Usp30 knockout versus wild-type mouse CTLs restimulated with anti-CD3 in the presence of cycloheximide (1 to 208 of 832)

Effector CD8+ T cells from Usp30-knockout and wild-type mice were restimulated on plate-bound anti-CD3 for 4.5 h. Cycloheximide was present throughout, which halts cytosolic translation. USP30 normally protects mitochondria from ubiquitin-driven mitophagy, so knockout CTLs carry far fewer mitochondria.

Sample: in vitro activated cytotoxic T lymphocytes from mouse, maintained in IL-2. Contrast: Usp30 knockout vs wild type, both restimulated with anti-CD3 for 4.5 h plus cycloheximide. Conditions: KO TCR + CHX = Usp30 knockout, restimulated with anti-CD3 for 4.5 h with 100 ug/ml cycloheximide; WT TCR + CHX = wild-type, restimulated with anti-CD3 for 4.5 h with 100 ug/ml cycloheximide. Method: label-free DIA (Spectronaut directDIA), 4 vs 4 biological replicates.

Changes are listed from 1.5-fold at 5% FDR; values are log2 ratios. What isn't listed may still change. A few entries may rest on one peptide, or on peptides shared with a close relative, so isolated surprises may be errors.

Of 6640 proteins compared, 157 were higher and 675 lower in “KO TCR + CHX” than in “WT TCR + CHX”.

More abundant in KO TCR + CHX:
Mmadhc: +6.1, 4/4 agree; Ifit1: +3.4, 4/4 agree; Cebpb: +3.4, 4/4 agree; Uncharacterized protein C15orf39 homolog (Q3TEI4): +3.3, 4/4 agree; Gzmf: +3.0, 4/4 agree; Slc38a9: +2.9, 4/4 agree; Zhx1: +2.8, 4/4 agree; Srxn1: +2.6, 4/4 agree; Wls: +2.5, 4/4 agree; Ca2: +2.4, 4/4 agree; Avil: +2.2, 4/4 agree; Bcl2l11: +2.1, 4/4 agree; Sqstm1: +1.8, 4/4 agree; Ccndbp1: +1.8, 2/2 agree.
Anxa3: +1.8, 4/4 agree; H3c2: +1.8, 4/4 agree; Pnpla2: +1.8, 4/4 agree; Rmi2: +1.8, 2/2 agree; Chchd2: +1.7, 4/4 agree; Mbp: +1.7, 4/4 agree; Gzmg: +1.7, 4/4 agree; Ifrd1: +1.7, 4/4 agree; Whr1: +1.7, 4/4 agree; Niban1: +1.7, 4/4 agree; Galm: +1.6, 4/4 agree; Plin2: +1.6, 4/4 agree; Bet1l: +1.6, 4/4 agree; Zbtb7b: +1.6, 4/4 agree.
Gab2: +1.6, 4/4 agree; Tbc1d31: +1.6, 4/4 agree; Inip: +1.6, 3/3 agree; Gzmd: +1.6, 4/4 agree; Jund: +1.6, 4/4 agree; Arf2: +1.5, 4/4 agree; Gzme: +1.5, 4/4 agree; Tor3a: +1.5, 4/4 agree; Snx20: +1.4, 4/4 agree; Ctsg: +1.4, 4/4 agree; Psrc1: +1.4, 4/4 agree; Bbc3: +1.3, 4/4 agree; Itprip: +1.3, 4/4 agree; UPF0449 protein C19orf25 homolog (Q9D7E4): +1.3, 4/4 agree.
Isg15: +1.2, 4/4 agree; Unc119b: +1.2, 4/4 agree; Ipcef1: +1.2, 4/4 agree; Mtss1: +1.2, 4/4 agree; Slc4a2: +1.2, 4/4 agree; Sesn2: +1.2, 4/4 agree; Soat2: +1.1, 4/4 agree; Slc38a7: +1.1, 4/4 agree; Orai1: +1.1, 3/3 agree; Hmox1: +1.1, 4/4 agree; H3-5/H3-3a: +1.1, 4/4 agree; Irf5: +1.1, 4/4 agree; Pde7a: +1.1, 4/4 agree; Nat9: +1.1, 4/4 agree.
Slc43a3: +1.0, 3/3 agree; Slc7a3: +1.0, 4/4 agree; Bscl2: +1.0, 4/4 agree; Rrp36: +1.0, 4/4 agree; Tmem35b: +1.0, 4/4 agree; Nol12: +1.0, 4/4 agree; Junb: +1.0, 4/4 agree; Eurl: +1.0, 4/4 agree; Slc35b3: +1.0, 4/4 agree; Cfap418: +1.0, 4/4 agree; Ofd1: +1.0, 4/4 agree; Atad2: +1.0, 4/4 agree; Alkbh3: +1.0, 4/4 agree; Kansl1: +1.0, 4/4 agree.
Syne1: +1.0, 4/4 agree; Rbl2: +1.0, 4/4 agree; Gtse1: +0.9, 4/4 agree; Tmem175: +0.9, 4/4 agree; Akap8l: +0.9, 4/4 agree; Recql4: +0.9, 4/4 agree; Slc6a9: +0.9, 4/4 agree; Gzmc: +0.9, 4/4 agree; Ormdl1: +0.9, 4/4 agree; N4bp2l1: +0.9, 4/4 agree; Bltp3b: +0.9, 4/4 agree; Sdcbp2: +0.9, 4/4 agree; Tmem161a: +0.9, 4/4 agree; Pttg1: +0.9, 4/4 agree.
Pnkd: +0.9, 4/4 agree; Ppt1: +0.8, 4/4 agree; Tmem128: +0.8, 4/4 agree; Saysd1: +0.8, 4/4 agree; Abhd5: +0.8, 4/4 agree; Rnf169: +0.8, 4/4 agree; Nop53: +0.8, 4/4 agree; Tmx2: +0.8, 4/4 agree; Ormdl2: +0.8, 4/4 agree; Plek: +0.8, 4/4 agree; Sytl1: +0.8, 4/4 agree; Dennd2d: +0.8, 4/4 agree; Gnpnat1: +0.8, 4/4 agree; Uros: +0.8, 4/4 agree.
Cbx4: +0.8, 4/4 agree; Tgfb1: +0.8, 4/4 agree; Abcb11: +0.8, 4/4 agree; Setd6: +0.8, 4/4 agree.

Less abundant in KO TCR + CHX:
Acsf3: -5.8, 2/2 agree; Suox: -5.5, 4/4 agree; Ndufb1: -5.2, 3/3 agree; Fdx2: -4.9, 4/4 agree; Mrpl51: -4.7, 3/3 agree; Coq4: -4.6, 3/3 agree; Mrps11: -4.5, 4/4 agree; Timm21: -4.5, 4/4 agree; Chchd1: -4.4, 3/3 agree; Mrpl33: -4.4, 2/2 agree; Coq9: -4.2, 4/4 agree; Nt5dc2: -4.1, 4/4 agree; Cox7c: -4.1, 3/3 agree; Ptcd2: -4.1, 4/4 agree; Noa1: -4.1, 4/4 agree; Mrps12: -4.1, 2/2 agree; Vars2: -4.0, 4/4 agree; Chchd5: -4.0, 4/4 agree; Mrpl13: -3.9, 4/4 agree; Chchd6: -3.9, 4/4 agree; Chchd7: -3.9, 4/4 agree; Mrpl58: -3.8, 4/4 agree; Rdh13: -3.7, 4/4 agree; Antkmt: -3.7, 4/4 agree; Mcat: -3.6, 4/4 agree.
Cisd3: -3.6, 4/4 agree; Timmdc1: -3.6, 3/3 agree; Mrpl22: -3.5, 4/4 agree; Exog: -3.5, 4/4 agree; Ndufb3: -3.5, 4/4 agree; Ndufs6: -3.5, 4/4 agree; Pdp1: -3.5, 3/3 agree; Endog: -3.5, 4/4 agree; Rpusd3: -3.4, 2/2 agree; Mrpl34: -3.4, 4/4 agree; Mrpl15: -3.4, 4/4 agree; Sco2: -3.4, 4/4 agree; Mrpl55: -3.4, 4/4 agree; Mrpl23: -3.4, 4/4 agree; Mrpl32: -3.3, 4/4 agree; Tomm7: -3.3, 4/4 agree; Mrps33: -3.3, 4/4 agree; Mrps21: -3.3, 4/4 agree; Ndufa7: -3.3, 4/4 agree; Cmc2: -3.3, 4/4 agree; Cyp11a1: -3.3, 3/3 agree; Ndufb9: -3.3, 4/4 agree; Mrpl49: -3.3, 4/4 agree; Mrpl41: -3.2, 4/4 agree; Ppp1r13b: -3.2, 4/4 agree.
Ndufc2: -3.2, 4/4 agree; Mtnd5: -3.2, 4/4 agree; Higd1a: -3.2, 4/4 agree; mt-Co3: -3.2, 4/4 agree; Hars2: -3.2, 4/4 agree; Auh: -3.2, 4/4 agree; Mrps5: -3.1, 4/4 agree; Micos13: -3.1, 4/4 agree; Mrpl48: -3.1, 4/4 agree; Slc25a40: -3.1, 4/4 agree; Nubpl: -3.1, 4/4 agree; Ndufa8: -3.1, 4/4 agree; Mix23: -3.1, 4/4 agree; Mrpl1: -3.1, 4/4 agree; Ndufaf4: -3.1, 4/4 agree; Mrpl9: -3.0, 4/4 agree; Cox6c: -3.0, 4/4 agree; Clybl: -3.0, 4/4 agree; Ndufaf5: -3.0, 4/4 agree; Nadk2: -3.0, 4/4 agree; Cpt2: -3.0, 4/4 agree; Mrps15: -2.9, 4/4 agree; Trmt10c: -2.9, 4/4 agree; Gpam: -2.9, 4/4 agree; Cmc1: -2.9, 4/4 agree.
Clpx: -2.9, 4/4 agree; Mrpl14: -2.9, 4/4 agree; Mrps31: -2.9, 4/4 agree; Mtatp8: -2.8, 4/4 agree; Acp6: -2.8, 3/3 agree; Mmab: -2.8, 2/2 agree; Sdhc: -2.8, 4/4 agree; Cox6b1: -2.8, 4/4 agree; Tmem160: -2.8, 4/4 agree; Dnajc19: -2.8, 4/4 agree; Ndufaf3: -2.8, 4/4 agree; Tmlhe: -2.8, 4/4 agree; Gfer: -2.8, 4/4 agree; Pars2: -2.8, 4/4 agree; Ndufb7: -2.8, 4/4 agree; Mrpl47: -2.8, 4/4 agree; Mrps17: -2.8, 4/4 agree; Ndufb5: -2.8, 4/4 agree; Sdhb: -2.8, 4/4 agree; Nmes1: -2.8, 4/4 agree; Timm8b: -2.8, 4/4 agree; Cox4i1: -2.8, 4/4 agree; Nipsnap3b: -2.8, 4/4 agree; Timm17b: -2.7, 4/4 agree; Apool: -2.7, 4/4 agree.
Isoc2a: -2.7, 4/4 agree; Yme1l1: -2.7, 4/4 agree; Mrpl30: -2.7, 4/4 agree.

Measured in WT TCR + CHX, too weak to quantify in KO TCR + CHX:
Hpdl: 4/4 replicates; mt-Nd3: 4/4 replicates; Opa3: 4/4 replicates.

Mitochondrial proteins dominate the decreases: ribosome subunits, Coq4 and Coq9, Fdx2, Suox and the COX subunit Cox7c. Sqstm1 is higher in the knockout.